# Oryza sativa Os07g0573800 protein (Os07g0573800)

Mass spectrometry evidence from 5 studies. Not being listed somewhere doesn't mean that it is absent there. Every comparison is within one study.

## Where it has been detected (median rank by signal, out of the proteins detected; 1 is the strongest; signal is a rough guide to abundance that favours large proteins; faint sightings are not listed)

- leaf; rank 940 of 7500 (3 studies, 740 to 1500)
- seed; rank 870 of 6000 (1 study)
- seedling; rank 1100 of 4200 (1 study)
- shoot; rank 2300 of 4300 (1 study)
- shoot (Oryza sativa with Rhizoctonia solani); rank 2400 of 4300 (1 study)

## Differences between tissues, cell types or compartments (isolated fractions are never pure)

- seed vs leaf — Oryza sativa — 2.2-fold higher (n=3)